## Aedes aegypti 5569147 (Uncharacterized protein)

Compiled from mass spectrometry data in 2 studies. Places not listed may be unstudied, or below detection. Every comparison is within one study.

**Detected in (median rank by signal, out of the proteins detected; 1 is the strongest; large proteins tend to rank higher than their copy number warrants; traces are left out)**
- testis (Aedes aegypti with Wolbachia pipientis)  rank 920 of 2400 (1 study)
- midgut  rank 1700 of 2900 (1 study)

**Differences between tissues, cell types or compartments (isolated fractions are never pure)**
- Aedes aegypti | early embryo vs testis | 9.9x lower (n=3)